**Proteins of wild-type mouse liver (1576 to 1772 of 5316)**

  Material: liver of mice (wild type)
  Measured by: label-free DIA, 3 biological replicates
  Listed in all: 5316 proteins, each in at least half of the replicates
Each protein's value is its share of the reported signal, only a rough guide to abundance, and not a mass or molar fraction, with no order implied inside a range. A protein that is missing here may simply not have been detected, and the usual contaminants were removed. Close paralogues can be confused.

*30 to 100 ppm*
  Abcf3 (ATP-binding cassette sub-family F member 3) [Q8K268]
  Abhd6 (Monoacylglycerol lipase ABHD6) [Q8R2Y0]
  Acot12 (Acetyl-coenzyme A thioesterase) [Q9DBK0]
  Agmo (Alkylglycerol monooxygenase) [Q8BS35]
  Agpat2 (1-acyl-sn-glycerol-3-phosphate acyltransferase beta) [Q8K3K7]
  Akr1e2 (1,5-anhydro-D-fructose reductase) [Q9DCT1]
  Arf4 (ADP-ribosylation factor 4) [P61750]
  Arfgap2 (ADP-ribosylation factor GTPase-activating protein 2) [Q99K28]
  Arhgef1 (Rho guanine nucleotide exchange factor 1) [Q61210]
  Arpc5 (Actin-related protein 2/3 complex subunit 5) [Q9CPW4]
  Arsb (Arylsulfatase B) [P50429]
  Asph (Aspartyl/asparaginyl beta-hydroxylase) [Q8BSY0]
  Atg3 (Ubiquitin-like-conjugating enzyme ATG3) [Q9CPX6]
  Atl2 (Atlastin-2) [Q6PA06]
  Atp1b3 (Sodium/potassium-transporting ATPase subunit beta-3) [P97370]
  Atp6v1f (V-type proton ATPase subunit F) [Q9D1K2]
  Bag3 (BAG family molecular chaperone regulator 3) [Q9JLV1]
  Baiap2 (BAR/IMD domain-containing adapter protein 2) [Q8BKX1]
  Blmh (Bleomycin hydrolase) [Q8R016]
  Bpgm (Bisphosphoglycerate mutase) [P15327]
  C8a (Complement component C8 alpha chain) [Q8K182]
  Ca1 (Carbonic anhydrase 1) [P13634]
  Ca8 (Carbonic anhydrase-related protein) [P28651]
  Camk2d (Calcium/calmodulin-dependent protein kinase type II subunit delta) [Q6PHZ2]
  Capn1 (Calpain-1 catalytic subunit) [O35350]
  Casp6 (Caspase-6) [O08738]
  Cbx3 (Chromobox protein homolog 3) [P23198]
  Ciapin1 (Anamorsin) [Q8WTY4]
  Clmn (Calmin) [Q8C5W0]
  Clpb (Mitochondrial disaggregase) [Q60649]
  Colgalt1 (Procollagen galactosyltransferase 1) [Q8K297]
  Cops2 (COP9 signalosome complex subunit 2) [P61202]
  Coq9 (Ubiquinone biosynthesis protein COQ9, mitochondrial) [Q8K1Z0]
  Coro7 (Coronin-7) [Q9D2V7]
  Cox17 (Cytochrome c oxidase copper chaperone) [P56394]
  Csnk2b (Casein kinase II subunit beta) [P67871]
  Ctsc (Dipeptidyl peptidase 1) [P97821]
  Cttn (Src substrate cortactin) [Q60598]
  Cxadr (Coxsackievirus and adenovirus receptor homolog) [P97792]
  Cyfip1 (Cytoplasmic FMR1-interacting protein 1) [Q7TMB8]
  Cyp4f3 (Cytochrome P450 4F3) [Q99N16]
  Cyp51a1 (Lanosterol 14-alpha demethylase) [Q8K0C4]
  Dad1 (Dolichyl-diphosphooligosaccharide--protein glycosyltransferase subunit DAD1) [P61804]
  Dbnl (Drebrin-like protein) [Q62418]
  Dkc1 (H/ACA ribonucleoprotein complex subunit DKC1) [Q9ESX5]
  Dnajb11 (DnaJ homolog subfamily B member 11) [Q99KV1]
  Dynlrb1 (Dynein light chain roadblock-type 1) [P62627]
  Ecpas (Proteasome adapter and scaffold protein ECM29) [Q6PDI5]
  Eftud2 (116 kDa U5 small nuclear ribonucleoprotein component) [O08810]
  Ei24 (Etoposide-induced protein 2.4) [Q61070]
  Eif5b (Eukaryotic translation initiation factor 5B) [Q05D44]
  Emc4 (ER membrane protein complex subunit 4) [Q9CZX9]
  Eps8l2 (Epidermal growth factor receptor kinase substrate 8-like protein 2) [Q99K30]
  Ergic3 (Endoplasmic reticulum-Golgi intermediate compartment protein 3) [Q9CQE7]
  Errfi1 (ERBB receptor feedback inhibitor 1) [Q99JZ7]
  Fam234a (Protein FAM234A) [Q8C0Z1]
  Fkbp15 (FK506-binding protein 15) [Q6P9Q6]
  Flna (Filamin-A) [Q8BTM8]
  Fxn (Frataxin, mitochondrial) [O35943]
  Gale (UDP-glucose 4-epimerase) [Q8R059]
  Gdi1 (Rab GDP dissociation inhibitor alpha) [P50396]
  Git2 (ARF GTPase-activating protein GIT2) [Q9JLQ2]
  Glb1 (Beta-galactosidase) [P23780]
  Gpcpd1 (Glycerophosphocholine phosphodiesterase GPCPD1) [Q8C0L9]
  Gpd1l (Glycerol-3-phosphate dehydrogenase 1-like protein) [Q3ULJ0]
  Gpld1 (Phosphatidylinositol-glycan-specific phospholipase D) [O70362]
  Gprin3 (G protein-regulated inducer of neurite outgrowth 3) [Q8BWS5]
  Gps1 (COP9 signalosome complex subunit 1) [Q99LD4]
  Gspt1 (Eukaryotic peptide chain release factor GTP-binding subunit ERF3A) [Q8R050]
  Gusb (Beta-glucuronidase) [P12265]
  Gyg1 (Glycogenin-1) [Q9R062]
  H2-Q10 (H-2 class I histocompatibility antigen, Q10 alpha chain) [P01898]
  Hdhd5 (Haloacid dehalogenase-like hydrolase domain-containing 5) [Q91WM2]
  Hnrnph2 (Heterogeneous nuclear ribonucleoprotein H2) [P70333]
  Hpcal1 (Hippocalcin-like protein 1) [P62748]
  Hpgd (15-hydroxyprostaglandin dehydrogenase [NAD(+)]) [Q8VCC1]
  Hpn (Serine protease hepsin) [O35453]
  Hspa13 (Heat shock 70 kDa protein 13) [Q8BM72]
  Hykk (Hydroxylysine kinase) [Q5U5V2]
  Impdh2 (Inosine-5'-monophosphate dehydrogenase 2) [P24547]
  Irgm1 (Immunity-related GTPase family M protein 1) [Q60766]
  Ist1 (IST1 homolog) [Q9CX00]
  Kdelr1 (ER lumen protein-retaining receptor 1) [Q99JH8]
  Larp4 (La-related protein 4) [Q8BWW4]
  Lars1 (Leucine--tRNA ligase, cytoplasmic) [Q8BMJ2]
  Lin7a (Protein lin-7 homolog A) [Q8JZS0]
  Lmnb1 (Lamin-B1) [P14733]
  Lsm12 (Protein LSM12) [Q9D0R8]
  Lsp1 (Lymphocyte-specific protein 1) [P19973]
  Lss (Lanosterol synthase) [Q8BLN5]
  Luc7l2 (Putative RNA-binding protein Luc7-like 2) [Q7TNC4]
  Man1a1 (Mannosyl-oligosaccharide 1,2-alpha-mannosidase IA) [P45700]
  Man2a1 (Alpha-mannosidase 2) [P27046]
  Man2c1 (Alpha-mannosidase 2C1) [Q91W89]
  Map2k1 (Dual specificity mitogen-activated protein kinase kinase 1) [P31938]
  Marchf5 (E3 ubiquitin-protein ligase MARCHF5) [Q3KNM2]
  Marcksl1 (MARCKS-related protein) [P28667]
  Metap1 (Methionine aminopeptidase 1) [Q8BP48]
  Mios (GATOR2 complex protein MIOS) [Q8VE19]
  Mospd2 (Motile sperm domain-containing protein 2) [Q9CWP6]
  Mri1 (Methylthioribose-1-phosphate isomerase) [Q9CQT1]
  Mrpl12 (Large ribosomal subunit protein bL12m) [Q9DB15]
  Mrpl14 (Large ribosomal subunit protein uL14m) [Q9D1I6]
  Mrpl4 (Large ribosomal subunit protein uL4m) [Q9DCU6]
  Mrpl45 (Large ribosomal subunit protein mL45) [Q9D0Q7]
  Mrpl47 (Large ribosomal subunit protein uL29m) [Q8K2Y7]
  Mrps22 (Small ribosomal subunit protein mS22) [Q9CXW2]
  Mtnd4 (NADH-ubiquinone oxidoreductase chain 4) [P03911]
  Mug2 (Murinoglobulin-2) [P28666]
  Napa (Alpha-soluble NSF attachment protein) [Q9DB05]
  Nat2 (Arylamine N-acetyltransferase 2) [P50295]
  Ndufaf4 (NADH dehydrogenase [ubiquinone] 1 alpha subcomplex assembly factor 4) [Q9D1H6]
  Ndufb6 (NADH dehydrogenase [ubiquinone] 1 beta subcomplex subunit 6) [Q3UIU2]
  Nedd4 (E3 ubiquitin-protein ligase NEDD4) [P46935]
  Npc1 (NPC intracellular cholesterol transporter 1) [O35604]
  Nsf (Vesicle-fusing ATPase) [P46460]
  Nup88 (Nuclear pore complex protein Nup88) [Q8CEC0]
  Ociad2 (OCIA domain-containing protein 2) [Q9D8W7]
  Pals1 (Protein PALS1) [Q9JLB2]
  Parva (Alpha-parvin) [Q9EPC1]
  Pdcd6 (Programmed cell death protein 6) [P12815]
  Pex16 (Peroxisomal membrane protein PEX16) [Q91XC9]
  Pgrmc2 (Membrane-associated progesterone receptor component 2) [Q80UU9]
  Pi4ka (Phosphatidylinositol 4-kinase alpha) [E9Q3L2]
  Pla2g12b (Group XIIB secretory phospholipase A2-like protein) [Q99P27]
  Plin2 (Perilipin-2) [P43883]
  Plpp3 (Phospholipid phosphatase 3) [Q99JY8]
  Pnpla8 (Calcium-independent phospholipase A2-gamma) [Q8K1N1]
  Pnpo (Pyridoxine-5'-phosphate oxidase) [Q91XF0]
  Ppp6r3 (Serine/threonine-protein phosphatase 6 regulatory subunit 3) [Q922D4]
  Prcp (Lysosomal Pro-X carboxypeptidase) [Q7TMR0]
  Prelp (Prolargin) [Q9JK53]
  Prkacb (cAMP-dependent protein kinase catalytic subunit beta) [P68181]
  Prune1 (Exopolyphosphatase PRUNE1) [Q8BIW1]
  Psme3 (Proteasome activator complex subunit 3) [P61290]
  Psmf1 (Proteasome inhibitor PI31 subunit) [Q8BHL8]
  Pxn (Paxillin) [Q8VI36]
  Q8VE95 (UPF0598 protein C8orf82 homolog)
  Rab4a (Ras-related protein Rab-4A) [P56371]
  Rabggta (Geranylgeranyl transferase type-2 subunit alpha) [Q9JHK4]
  Rangap1 (Ran GTPase-activating protein 1) [P46061]
  Rbm25 (RNA-binding protein 25) [B2RY56]
  Rbm47 (RNA-binding protein 47) [Q91WT8]
  Rheb (GTP-binding protein Rheb) [Q921J2]
  Ripk1 (Receptor-interacting serine/threonine-protein kinase 1) [Q60855]
  Rnf213 (E3 ubiquitin-protein ligase RNF213) [E9Q555]
  Rpl24 (Large ribosomal subunit protein eL24) [Q8BP67]
  Scrn2 (Secernin-2) [Q8VCA8]
  Sdf2l1 (Stromal cell-derived factor 2-like protein 1) [Q9ESP1]
  Sdhaf2 (Succinate dehydrogenase assembly factor 2, mitochondrial) [Q8C6I2]
  Sec16b (Protein transport protein Sec16B) [Q91XT4]
  Selenoo (Protein adenylyltransferase SelO, mitochondrial) [Q9DBC0]
  Septin11 (Septin-11) [Q8C1B7]
  Serhl (Serine hydrolase-like protein) [Q9EPB5]
  Serpinf2 (Alpha-2-antiplasmin) [Q61247]
  Serpinh1 (Serpin H1) [P19324]
  Sf3b3 (Splicing factor 3B subunit 3) [Q921M3]
  Slc22a27 (Solute carrier family 22 member 27) [Q76M72]
  Slc25a12 (Electrogenic aspartate/glutamate antiporter SLC25A12, mitochondrial) [Q8BH59]
  Slc25a23 (Mitochondrial adenyl nucleotide antiporter SLC25A23) [Q6GQS1]
  Slc29a1 (Equilibrative nucleoside transporter 1) [Q9JIM1]
  Slc30a9 (Proton-coupled zinc antiporter SLC30A9, mitochondrial) [Q5IRJ6]
  Slc38a4 (Sodium-coupled neutral amino acid transporter 4) [Q8R1S9]
  Slc7a2 (Cationic amino acid transporter 2) [P18581]
  Smu1 (WD40 repeat-containing protein SMU1) [Q3UKJ7]
  Snrpd1 (Small nuclear ribonucleoprotein Sm D1) [P62315]
  Sntb1 (Beta-1-syntrophin) [Q99L88]
  Snx6 (Sorting nexin-6) [Q6P8X1]
  Soat2 (Sterol O-acyltransferase 2) [O88908]
  Sod3 (Extracellular superoxide dismutase [Cu-Zn]) [O09164]
  Spcs3 (Signal peptidase complex subunit 3) [Q6ZWQ7]
  Sri (Sorcin) [Q6P069]
  Srpra (Signal recognition particle receptor subunit alpha) [Q9DBG7]
  Srrm1 (Serine/arginine repetitive matrix protein 1) [Q52KI8]
  Srrt (Serrate RNA effector molecule homolog) [Q99MR6]
  Stim1 (Stromal interaction molecule 1) [P70302]
  Stt3b (Dolichyl-diphosphooligosaccharide--protein glycosyltransferase subunit STT3B) [Q3TDQ1]
  Stxbp3 (Syntaxin-binding protein 3) [Q60770]
  Sugt1 (Protein SGT1 homolog) [Q9CX34]
  Syap1 (Synapse-associated protein 1) [Q9D5V6]
  Syne1 (Nesprin-1) [Q6ZWR6]
  Synj2bp (Synaptojanin-2-binding protein) [Q9D6K5]
  Taco1 (Translational activator of cytochrome c oxidase 1) [Q8K0Z7]
  Tango2 (Transport and Golgi organization 2 homolog) [P54797]
  Tat (Tyrosine aminotransferase) [Q8QZR1]
  Tbl2 (Transducin beta-like protein 2) [Q9R099]
  Tmem126b (Complex I assembly factor TMEM126B, mitochondrial) [Q9D1R1]
  Tnks1bp1 (182 kDa tankyrase-1-binding protein) [P58871]
  Tpk1 (Thiamine pyrophosphokinase 1) [Q9R0M5]
  Tram1 (Translocating chain-associated membrane protein 1) [Q91V04]
  Ttc39c (Tetratricopeptide repeat protein 39C) [Q8VE09]
  Ubqln1 (Ubiquilin-1) [Q8R317]
  Uqcrq (Cytochrome b-c1 complex subunit 8) [Q9CQ69]
  Usp10 (Ubiquitin carboxyl-terminal hydrolase 10) [P52479]
  Usp40 (Ubiquitin carboxyl-terminal hydrolase 40) [Q8BWR4]
  Xpo1 (Exportin-1) [Q6P5F9]
  Ybx3 (Y-box-binding protein 3) [Q9JKB3]